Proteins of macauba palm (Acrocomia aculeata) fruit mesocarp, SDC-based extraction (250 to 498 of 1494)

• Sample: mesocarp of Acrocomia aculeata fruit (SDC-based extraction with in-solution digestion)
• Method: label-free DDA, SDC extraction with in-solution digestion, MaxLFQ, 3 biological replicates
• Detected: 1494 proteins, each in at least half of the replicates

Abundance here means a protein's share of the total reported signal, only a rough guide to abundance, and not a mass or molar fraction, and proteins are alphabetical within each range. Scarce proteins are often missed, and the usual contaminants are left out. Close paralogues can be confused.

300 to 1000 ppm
14-3-3 (A0A067XJ34) from Elaeis guineensis; Nitrilase/cyanide hydratase and apolipoprotein N-acyltransferase family protein (A0A097PL87) from Trachycarpus fortunei; Putative Dihydrolipoyl dehydrogenase 2, chloroplastic (COCNU_01G001320) [A0A8K0HTR2] from Cocos nucifera; Putative glucan endo-1,3-beta-glucosidase A6 (COCNU_02G008350) [A0A8K0HZT4] from Cocos nucifera; Peroxidase P7 (COCNU_03G013840) [A0A8K0I3P2] from Cocos nucifera; Carboxypeptidase (COCNU_04G015010) [A0A8K0I772] from Cocos nucifera; Formate dehydrogenase, mitochondrial (COCNU_05G009860) [A0A8K0I995] from Cocos nucifera; Vicilin-like antimicrobial peptides 2-2 (COCNU_06G015680) [A0A8K0N3Q7] from Cocos nucifera; Putative Casein kinase 1 (COCNU_08G011790) [A0A8K0IIK5] from Cocos nucifera; Protein DJ-1 (COCNU_09G005940) [A0A8K0IKG6] from Cocos nucifera; phosphoglycerate mutase (2,3-diphosphoglycerate-independent) (COCNU_12G005940) [A0A8K0IRS6] from Cocos nucifera; Putative Acyl transferase 5 (COCNU_14G000870) [A0A8K0IU30] from Cocos nucifera; 4-coumarate--CoA ligase (COCNU_16G004280) [A0A8K0IYI0] from Cocos nucifera; Pyruvate dehydrogenase E1 component subunit beta (LOC103695744) [A0A8B8ZF31] from Phoenix dactylifera; Vacuolar proton pump subunit B (LOC103702041) [A0A8B7BP86] from Phoenix dactylifera; Proteasome subunit beta (LOC103704498) [A0A8B7BV58] from Phoenix dactylifera; Beta-hexosaminidase (LOC103706065) [A0A8B7BYX3] from Phoenix dactylifera; Stress-related protein (LOC103707273) [A0A8B7C1V4] from Phoenix dactylifera; Carboxypeptidase (LOC103711936) [A0A8B7CCV9] from Phoenix dactylifera; Low-temperature-induced cysteine proteinase (LOC103712021) [A0A8B7CCX4] from Phoenix dactylifera; Oryzain alpha chain-like (LOC103712059) [A0A8B7CD69] from Phoenix dactylifera; Tropinone reductase homolog At5g06060-like (LOC103715682) [A0A8B7CLI4] from Phoenix dactylifera; 5'-methylthioadenosine/S-adenosylhomocysteine nucleosidase-like (LOC103716367) [A0A8B7CMU1] from Phoenix dactylifera; 16.0 kDa heat shock protein, peroxisomal (LOC103717340) [A0A8B7CQ08] from Phoenix dactylifera; Proteasome subunit beta (LOC105032647) [A0A6I9Q8W6] from Elaeis guineensis; transaldolase (LOC105033486) [A0A6I9QBS9] from Elaeis guineensis; (S)-2-hydroxy-acid oxidase (LOC105033990) [A0A6I9QDK5] from Elaeis guineensis; 5-methyltetrahydropteroyltriglutamate--homocysteine S-methyltransferase (LOC105035375) [A0A6I9QGV3] from Elaeis guineensis; Uncharacterized protein LOC105035424 (LOC105035424) [A0A6I9QHC4] from Elaeis guineensis; Serpin-ZXA (LOC105035964) [A0A6I9QKT9] from Elaeis guineensis.
Inositol-1-monophosphatase (LOC105036034) [A0A6I9QIB1] from Elaeis guineensis; V-type proton ATPase proteolipid subunit (LOC105037747) [A0A6I9QLJ1] from Elaeis guineensis; 36.4 kDa proline-rich protein (LOC105037980) [A0A6I9QM00] from Elaeis guineensis; Betaine aldehyde dehydrogenase 2 (LOC105039123) [A0A6I9QQ03] from Elaeis guineensis; Mitochondrial-processing peptidase subunit alpha (LOC105040121) [A0A6I9QTC8] from Elaeis guineensis; Tryptophan aminotransferase-related protein 3 (LOC105040296) [A0A6I9QY66] from Elaeis guineensis; Dipeptide epimerase (LOC105041267) [A0A6I9QWG6] from Elaeis guineensis; Probable nucleoredoxin 1 (LOC105042038) [A0A8N4ID39] from Elaeis guineensis; Pyruvate kinase (LOC105042489) [A0A6I9R5D3] from Elaeis guineensis; Triose phosphate isomerase cytosolic isoform (LOC105044400) [B3TLL4] from Elaeis guineensis; Elongation factor 1-alpha (LOC105044645) [A0A6I9R7B3] from Elaeis guineensis; L-ascorbate peroxidase (LOC105045793) [A0A6I9R8C1] from Elaeis guineensis; phosphoglycerate mutase (2,3-diphosphoglycerate-independent) (LOC105046041) [A0A6I9R8Z0] from Elaeis guineensis; 14 kDa zinc-binding protein (LOC105046125) [A0A6I9RA91] from Elaeis guineensis; Alpha-1,4 glucan phosphorylase (LOC105046284) [A0A6J0PK81] from Elaeis guineensis; Uncharacterized protein LOC105046469 (LOC105046469) [A0A6I9RAK9] from Elaeis guineensis; DNA damage-repair/toleration protein DRT102 (LOC105047020) [A0A6I9RBW5] from Elaeis guineensis; Pyruvate kinase (LOC105047533) [A0A6I9RDH1] from Elaeis guineensis; 16.9 kDa class I heat shock protein 2 (LOC105048400) [A0A6I9RG45] from Elaeis guineensis; ADP/ATP translocase (LOC105050250) [A0A6J0PKM9] from Elaeis guineensis; Uncharacterized protein LOC105055462 (LOC105055462) [A0A6I9S073] from Elaeis guineensis; Pyruvate kinase (LOC105055684) [A0A6I9S9Z5] from Elaeis guineensis; Probable mitochondrial-processing peptidase subunit beta, mitochondrial (LOC105055980) [A0A6I9S2Z7] from Elaeis guineensis; Proteasome subunit alpha type (LOC105056714) [A0A6I9SCV4] from Elaeis guineensis; Carboxypeptidase (LOC105057564) [A0A6I9S6Q7] from Elaeis guineensis; alanine transaminase (LOC105058582) [A0A6I9SAG8] from Elaeis guineensis; Proteasome subunit alpha type (LOC105058583) [A0A6I9S9B9] from Elaeis guineensis; Outer envelope pore protein 21B, chloroplastic isoform X1 (LOC105058881) [A0A6I9SB22] from Elaeis guineensis; Superoxide dismutase (LOC105059069) [A0A6I9SJ61] from Elaeis guineensis; Proteasome subunit alpha type (LOC105059634) [A0A6I9SC80] from Elaeis guineensis.
Acetyl-CoA acetyltransferase, cytosolic 1 (LOC105060540) [A0A6I9SFQ2] from Elaeis guineensis; Mitochondrial outer membrane protein porin 5-like (LOC120106817) [A0A8B8ZWA4] from Phoenix dactylifera; Ribulose bisphosphate carboxylase large chain (rbcL) [A0A2I7YVN0] from Acrocomia aculeata; Ribulose bisphosphate carboxylase small subunit, chloroplastic (RBCS) [A0A8K0MTW8] from Cocos nucifera.

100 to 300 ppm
Glutamate dehydrogenase (A0A2S1VVP5) from Elaeis guineensis; Acetyl-coenzyme A carboxylase carboxyl transferase subunit beta, chloroplastic (accD) [A9X1D5] from Elaeis guineensis; Eukaryotic translation initiation factor 5A (B3TLR4) from Elaeis guineensis; Actin depolymerizing factor (B3TM06) from Elaeis guineensis; Betaine aldehyde dehydrogenase 2 (BADH2) [A0A1E1GHW1] from Cocos nucifera; Nucleobase-ascorbate transporter 6 (COCNU_01G005740) [A0A8K0HU59] from Cocos nucifera; Acetyl-CoA acetyltransferase, cytosolic 1 (COCNU_01G006300) [A0A8K0MU72] from Cocos nucifera; Glucan endo-1,3-beta-glucosidase 6 (COCNU_01G007630) [A0A8K0MUN5] from Cocos nucifera; Cysteine proteinase inhibitor (COCNU_01G016830) [A0A8K0HW99] from Cocos nucifera; Uncharacterized protein (COCNU_01G020440) [A0A8K0HX14] from Cocos nucifera; Copper transport protein ATX1 (COCNU_02G009540) [A0A8K0HZ56] from Cocos nucifera; Enoyl reductase (ER) domain-containing protein (COCNU_02G012350) [A0A8K0MXA2] from Cocos nucifera; Serine hydroxymethyltransferase (COCNU_02G014960) [A0A8K0I147] from Cocos nucifera; Glutaredoxin-dependent peroxiredoxin (COCNU_02G016910) [A0A8K0I1G3] from Cocos nucifera; NADPH-dependent aldehyde reductase-like protein, chloroplastic (COCNU_03G000830) [A0A8K0I1U5] from Cocos nucifera; Pathogenesis-related protein PR-4 (COCNU_03G001630) [A0A8K0I222] from Cocos nucifera.
Acyl transferase 9 (COCNU_03G016230) [A0A8K0MZI8] from Cocos nucifera; laccase (COCNU_04G000950) [A0A8K0N042] from Cocos nucifera; Sucrose synthase (COCNU_04G010330) [A0A8K0I6U9] from Cocos nucifera; Macrophage migration inhibitory factor (COCNU_04G013250) [A0A8K0N196] from Cocos nucifera; Subtilisin-like protease SBT1.2 (COCNU_05G007350) [A0A8K0N288] from Cocos nucifera; Guanine nucleotide-binding protein subunit beta-like protein A (COCNU_06G008140) [A0A8K0IBN7] from Cocos nucifera; Putative Elongation factor 1-gamma 2 (COCNU_06G012520) [A0A8K0N2Y4] from Cocos nucifera; Malate dehydrogenase (COCNU_06G019290) [A0A8K0N3Z1] from Cocos nucifera; beta-galactosidase (COCNU_07G000230) [A0A8K0IDC4] from Cocos nucifera; Amine oxidase (COCNU_07G001890) [A0A8K0IEL9] from Cocos nucifera; Chaperonin CPN60-2, mitochondrial (COCNU_07G009190) [A0A8K0IFQ4] from Cocos nucifera; Peroxidase (COCNU_07G011040) [A0A8K0IGE0] from Cocos nucifera; Mitochondrial outer membrane protein porin 6 (COCNU_07G011050) [A0A8K0N544] from Cocos nucifera; transaldolase (COCNU_09G002920) [A0A8K0N765] from Cocos nucifera; Chitin elicitor-binding protein (COCNU_09G005150) [A0A8K0N6R1] from Cocos nucifera; Luminal-binding protein 5 (COCNU_09G007250) [A0A8K0N6Y1] from Cocos nucifera.
Probable 6-phosphogluconolactonase (COCNU_10G004810) [A0A8K0N8A8] from Cocos nucifera; phosphopyruvate hydratase (COCNU_10G008230) [A0A8K0N949] from Cocos nucifera; Thioredoxin reductase (COCNU_11G001080) [A0A8K0IMY3] from Cocos nucifera; UDP-arabinopyranose mutase (COCNU_11G002300) [A0A8K0INU9] from Cocos nucifera; Polygalacturonase inhibitor (COCNU_11G007130) [A0A8K0IP79] from Cocos nucifera; Enoyl-[acyl-carrier-protein] reductase (COCNU_11G007180) [A0A8K0N8Y4] from Cocos nucifera; Glutaredoxin (COCNU_13G000330) [A0A8K0NB27] from Cocos nucifera; alanine transaminase (COCNU_13G001790) [A0A8K0NAZ4] from Cocos nucifera; Ubiquitin-conjugating enzyme E2 36 (COCNU_14G003890) [A0A8K0IUF3] from Cocos nucifera; Dihydrolipoamide acetyltransferase component of pyruvate dehydrogenase complex (COCNU_16G003640) [A0A8K0NDH1] from Cocos nucifera; Ran-binding protein 1 (COCNU_16G006450) [A0A8K0IYM9] from Cocos nucifera; Pectinesterase (LOC103696168) [A0A8B7BG12] from Phoenix dactylifera; 40S ribosomal protein S14 (LOC103697898) [A0A8B7BJ19] from Phoenix dactylifera; Peptidyl-prolyl cis-trans isomerase (LOC103698529) [A0A8B9AJJ1] from Phoenix dactylifera; 4-coumarate--CoA ligase (LOC103700954) [A0A8B7BLM8] from Phoenix dactylifera; phosphoenolpyruvate carboxylase (LOC103701209) [A0A8B9ALH2] from Phoenix dactylifera.
ATP synthase subunit epsilon, mitochondrial-like (LOC103701693) [A0A8B7BNE8] from Phoenix dactylifera; D-amino-acid transaminase, chloroplastic-like isoform X1 (LOC103702576) [A0A8B7MTD3] from Phoenix dactylifera; Succinate dehydrogenase [ubiquinone] flavoprotein subunit, mitochondrial (LOC103702714) [A0A8B7BQU8] from Phoenix dactylifera; malate dehydrogenase (LOC103703073) [A0A8B8J1Y0] from Phoenix dactylifera; 26S proteasome regulatory subunit 8 homolog A (LOC103704037) [A0A8B7BU39] from Phoenix dactylifera; Actin-3-like (LOC103704349) [A0A8B7BUT4] from Phoenix dactylifera; Oleosin 16 kDa-like (LOC103704664) [A0A8B7MTE1] from Phoenix dactylifera; Mitochondrial outer membrane protein porin 1-like (LOC103704973) [A0A8B7BWE8] from Phoenix dactylifera; 40S ribosomal protein S3-3-like (LOC103705774) [A0A8B7BY78] from Phoenix dactylifera; Aspartate aminotransferase (LOC103706860) [A0A8B7C0U3] from Phoenix dactylifera; Catalase (LOC103706873) [A0A8B7C124] from Phoenix dactylifera; 14-3-3 protein 6 (LOC103707957) [A0A8B7C3G1] from Phoenix dactylifera; Stromal 70 kDa heat shock-related protein, chloroplastic-like (LOC103708892) [A0A8B7C5M4] from Phoenix dactylifera; Temperature-induced lipocalin-1 (LOC103710410) [A0A8B7C967] from Phoenix dactylifera; Subtilisin-like protease SBT5.3 (LOC103710673) [A0A8B7C9Y3] from Phoenix dactylifera; Proteasome subunit alpha type (LOC103710835) [A0A8B7CA35] from Phoenix dactylifera.
Inosine-5'-monophosphate dehydrogenase (LOC103711771) [A0A8B7CCD1] from Phoenix dactylifera; Fructose-bisphosphate aldolase (LOC103714462) [A0A8B7CIQ0] from Phoenix dactylifera; Stress-related protein-like (LOC103715090) [A0A8B7CK29] from Phoenix dactylifera; aspartate--tRNA ligase (LOC103715549) [A0A8B7CLF1] from Phoenix dactylifera; Uncharacterized protein At1g32220, chloroplastic isoform X1 (LOC103716369) [A0A8B7CN13] from Phoenix dactylifera; Carboxypeptidase (LOC103716440) [A0A8B7CMY7] from Phoenix dactylifera; N-carbamoylputrescine amidase (LOC103718872) [A0A8B7CTE2] from Phoenix dactylifera; Dihydrolipoyl dehydrogenase 2, chloroplastic-like isoform X1 (LOC103720644) [A0A8B9A143] from Phoenix dactylifera; Probable esterase PIR7A (LOC103722125) [A0A8B9A9E0] from Phoenix dactylifera; Oleosin-like (LOC103722275) [A0A8B7D134] from Phoenix dactylifera; Heat shock protein 81-1-like (LOC103722384) [A0A8B7D1L8] from Phoenix dactylifera; Cytochrome b561 and DOMON domain-containing protein (LOC103722513) [A0A8B7D2A4] from Phoenix dactylifera; Pheophorbide a oxygenase, chloroplastic (LOC103723245) [A0A8B7D3C9] from Phoenix dactylifera; Ras-related protein RABE1c (LOC105032840) [A0A6I9QAR9] from Elaeis guineensis; Cysteine proteinase inhibitor (LOC105033352) [A0A6J0PBV7] from Elaeis guineensis; Cysteine synthase (LOC105033392) [A0A6I9QB73] from Elaeis guineensis.
Carboxypeptidase (LOC105033589) [A0A6I9QCH1] from Elaeis guineensis; 63 kDa globulin-like protein (LOC105033659) [A0A6I9QBZ9] from Elaeis guineensis; Probable calcium-binding protein CML48 (LOC105033753) [A0A6I9QCI8] from Elaeis guineensis; adenine phosphoribosyltransferase (LOC105034067) [A0A6I9QD32] from Elaeis guineensis; Cathepsin B-like protease 3 (LOC105034333) [A0A6I9QFI0] from Elaeis guineensis; Chorismate mutase (LOC105034692) [A0A6I9QGN0] from Elaeis guineensis; 40S ribosomal protein S5 (LOC105034713) [A0A6I9QGJ0] from Elaeis guineensis; Glycosyltransferase (LOC105034980) [A0A6I9QHR3] from Elaeis guineensis; DNA repair RAD52-like protein 2, chloroplastic (LOC105035408) [A0A6I9QHB3] from Elaeis guineensis; Probable polygalacturonase (LOC105035417) [A0A6I9QGP7] from Elaeis guineensis; RuBisCO large subunit-binding protein subunit beta, chloroplastic (LOC105035532) [A0A6I9QH71] from Elaeis guineensis; CBS domain-containing protein CBSX3, mitochondrial (LOC105035712) [A0A6I9QJR8] from Elaeis guineensis; NDR1/HIN1-like protein 12 (LOC105035820) [A0A6I9QJZ9] from Elaeis guineensis; Probable pyridoxal 5'-phosphate synthase subunit PDX1.1 (LOC105035898) [A0A6I9QI09] from Elaeis guineensis; Glyceraldehyde-3-phosphate dehydrogenase (LOC105036331) [A0A6I9QIX0] from Elaeis guineensis; Peroxidase (LOC105037730) [A0A6I9QMA3] from Elaeis guineensis.
Prohibitin (LOC105037905) [A0A6I9QLV1] from Elaeis guineensis; Subtilisin-like protease SBT3.9 (LOC105037940) [A0A6I9QPH8] from Elaeis guineensis; PI-PLC X domain-containing protein At5g67130 isoform X1 (LOC105038042) [A0A6I9QM74] from Elaeis guineensis; Protein RALF-like 34 (LOC105038372) [A0A6I9QNK8] from Elaeis guineensis; Isocitrate dehydrogenase (LOC105038431) [A0A6I9QQS2] from Elaeis guineensis; 12-oxophytodienoate reductase 11 isoform X1 (LOC105038559) [A0A6I9QPG0] from Elaeis guineensis; coproporphyrinogen oxidase (LOC105039768) [A0A6I9QSC9] from Elaeis guineensis; NADH-cytochrome b5 reductase (LOC105040185) [A0A6I9QT90] from Elaeis guineensis; Elongation factor 2 (LOC105040392) [A0A6I9QVW6] from Elaeis guineensis; Malic enzyme (LOC105040502) [A0A6I9QU58] from Elaeis guineensis; Uncharacterized protein LOC105040638 (LOC105040638) [A0A6I9QUL7] from Elaeis guineensis; D-amino-acid transaminase, chloroplastic isoform X1 (LOC105040943) [A0A6I9R0H4] from Elaeis guineensis; 40S ribosomal protein SA (LOC105042003) [A0A6I9R071] from Elaeis guineensis; 3-oxoacyl-[acyl-carrier-protein] synthase I, chloroplastic (LOC105042029) [A0A6I9R401] from Elaeis guineensis; 6-phosphogluconate dehydrogenase, decarboxylating (LOC105042133) [A0A6I9QYQ2] from Elaeis guineensis; Protein YLS3 (LOC105042161) [A0A1D5AIV3] from Elaeis guineensis.
Pathogenesis-related protein PR-4 (LOC105042178) [A0A6I9QZD1] from Elaeis guineensis; 5-methyltetrahydropteroyltriglutamate--homocysteine S-methyltransferase (LOC105042372) [A0A6I9R4Y7] from Elaeis guineensis; L-ascorbate oxidase homolog (LOC105042624) [A0A6I9R028] from Elaeis guineensis; Carboxypeptidase (LOC105042764) [A0A6I9R0D1] from Elaeis guineensis; Bifunctional nitrilase/nitrile hydratase NIT4B isoform X1 (LOC105042779) [A0A6I9R0I0] from Elaeis guineensis; Phosphoglucan phosphatase DSP4, amyloplastic isoform X2 (LOC105042928) [A0A6I9R0T5] from Elaeis guineensis; 60S ribosomal protein L12 (LOC105044285) [A0A6I9R6B3] from Elaeis guineensis; Uncharacterized protein LOC105044287 (LOC105044287) [A0A6I9R4P9] from Elaeis guineensis; 23 kDa jasmonate-induced protein (LOC105044288) [A0A6I9R4N9] from Elaeis guineensis; Malate dehydrogenase (LOC105044322) [A0A6I9R4U7] from Elaeis guineensis; Expansin (LOC105044395) [A0A6I9R6K0] from Elaeis guineensis; Probable mediator of RNA polymerase II transcription subunit 37c (LOC105044427) [A0A6J0PIZ9] from Elaeis guineensis; Glutelin type-D 1 (LOC105044496) [A0A6I9R5B9] from Elaeis guineensis; Protein IN2-1 homolog B (LOC105044685) [A0A6I9R7F7] from Elaeis guineensis; Ferritin (LOC105044722) [A0A6I9RC93] from Elaeis guineensis; Universal stress protein PHOS34 (LOC105045205) [A0A6I9R782] from Elaeis guineensis.
Universal stress protein A-like protein isoform X1 (LOC105045260) [A0A6I9R739] from Elaeis guineensis; Mitochondrial import inner membrane translocase subunit (LOC105045668) [A0A6I9R9X6] from Elaeis guineensis; Elongation factor 1-alpha (LOC105045817) [A0A6J0PHI4] from Elaeis guineensis; 40S ribosomal protein S28 (LOC105046457) [A0A6J0PJE9] from Elaeis guineensis; Proteasome subunit beta (LOC105046875) [A0A6I9RIU2] from Elaeis guineensis; NAD(P)H dehydrogenase (quinone) (LOC105046963) [A0A6I9RJ14] from Elaeis guineensis; 2-hydroxyacyl-CoA lyase (LOC105047067) [A0A6I9RDD8] from Elaeis guineensis; ATP synthase subunit beta (LOC105047073) [A0A6I9RJE5] from Elaeis guineensis; Aspartic proteinase oryzasin-1 (LOC105047184) [A0A6I9RCG5] from Elaeis guineensis; Mitochondrial-processing peptidase subunit alpha (LOC105047291) [A0A6I9RDF2] from Elaeis guineensis; Proline iminopeptidase (LOC105047374) [A0A6I9RD22] from Elaeis guineensis; Hypersensitive-induced response protein 1 (LOC105047712) [A0A6I9REP9] from Elaeis guineensis; Peroxisomal fatty acid beta-oxidation multifunctional protein (LOC105048300) [A0A6I9RFM1] from Elaeis guineensis; 14-3-3-like protein (LOC105048516) [H6TNP2] from Elaeis guineensis; cysteine-rich receptor-like protein kinase 6 (LOC105048753) [A0A6I9RPX3] from Elaeis guineensis; Carboxypeptidase (LOC105048908) [A0A6I9RQE5] from Elaeis guineensis.
Purple acid phosphatase (LOC105048914) [A0A6I9RH78] from Elaeis guineensis; Berberine bridge enzyme-like 18 (LOC105049152) [A0A6J0PKQ5] from Elaeis guineensis; Uncharacterized protein LOC105049817 (LOC105049817) [A0A6I9RK36] from Elaeis guineensis; Cocosin 1-like (LOC105049984) [A0A6I9RK59] from Elaeis guineensis; Aspartyl protease family protein At5g10770 (LOC105050031) [A0A6I9RTP8] from Elaeis guineensis; Probable polygalacturonase (LOC105050235) [A0A6I9RUK1] from Elaeis guineensis; NAD(P)H dehydrogenase (quinone) (LOC105050389) [A0A6I9RLH2] from Elaeis guineensis; V-type proton ATPase catalytic subunit A (LOC105050418) [A0A6I9RMC8] from Elaeis guineensis; Probable plastid-lipid-associated protein 13, chloroplastic (LOC105050475) [A0A6I9RLP5] from Elaeis guineensis; Probable aldo-keto reductase 2 (LOC105051261) [A0A6I9RXI2] from Elaeis guineensis; Glyceraldehyde-3-phosphate dehydrogenase (LOC105051363) [A0A6I9RQ03] from Elaeis guineensis; Ras-related protein RABA2a (LOC105051594) [A0A6I9RYJ7] from Elaeis guineensis; 2-isopropylmalate synthase (LOC105052750) [A0A6I9RTP0] from Elaeis guineensis; Hypersensitive-induced response protein-like protein 1 (LOC105053163) [A0A6I9RU15] from Elaeis guineensis; Probable fructokinase-6, chloroplastic (LOC105053244) [A0A6I9RUT3] from Elaeis guineensis; 40S ribosomal protein S18 (LOC105053351) [A0A6I9RUZ8] from Elaeis guineensis.
dCTP pyrophosphatase 1 (LOC105054481) [A0A6I9RZ53] from Elaeis guineensis; 4-hydroxy-4-methyl-2-oxoglutarate aldolase (LOC105055369) [A0A6I9S169] from Elaeis guineensis; Malate dehydrogenase (LOC105055679) [A0A6I9S0S5] from Elaeis guineensis; Phosphoglycerate kinase (LOC105056157) [A0A6I9SBB1] from Elaeis guineensis; Probable nucleoredoxin 1-1 (LOC105056708) [A0A6I9S557] from Elaeis guineensis; Isovaleryl-CoA dehydrogenase, mitochondrial isoform X1 (LOC105057074) [A0A6I9S538] from Elaeis guineensis; Light-inducible protein ATLS1 (LOC105057162) [B3TLP2] from Elaeis guineensis; UDP-glycosyltransferase 91C1 (LOC105057418) [A0A6I9SEW4] from Elaeis guineensis; Pathogenesis-related protein 1 (LOC105057431) [A0A6I9S7D1] from Elaeis guineensis; Protein EXORDIUM-like 1 (LOC105058432) [A0A6I9SHC1] from Elaeis guineensis; Proteasome subunit alpha type (LOC105058761) [A0A6I9SB36] from Elaeis guineensis; Uncharacterized protein LOC105058883 (LOC105058883) [A0A6I9SB29] from Elaeis guineensis; Pyruvate kinase (LOC105058982) [A0A6I9SAH5] from Elaeis guineensis; Protein SRC2 (LOC105059087) [A0A6I9SAS1] from Elaeis guineensis; S-(hydroxymethyl)glutathione dehydrogenase (LOC105059176) [A0A6I9SB03] from Elaeis guineensis; transketolase (LOC105059450) [A0A6I9SCL5] from Elaeis guineensis.
Mitochondrial import inner membrane translocase subunit (LOC105059547) [A0A6I9SKD1] from Elaeis guineensis; glutamate--tRNA ligase (LOC105059736) [A0A6I9SCG4] from Elaeis guineensis; Dihydrolipoyl dehydrogenase (LOC105059764) [A0A6I9SCJ2] from Elaeis guineensis; Proteasome subunit beta (LOC105060233) [A0A6I9SFK5] from Elaeis guineensis; D-aminoacyl-tRNA deacylase isoform X1 (LOC105060305) [A0A6I9SFU8] from Elaeis guineensis; Subtilisin-like protease SBT5.3 isoform X1 (LOC105060494) [A0A6I9SES5] from Elaeis guineensis; Pyruvate dehydrogenase E1 component subunit beta (LOC105061405) [A0A6I9SQA6] from Elaeis guineensis; BAG family molecular chaperone regulator 7-like (LOC120104193) [A0A8B8Z9L5] from Phoenix dactylifera; Superoxide dismutase (MnSOD) [K0A0L0] from Elaeis guineensis.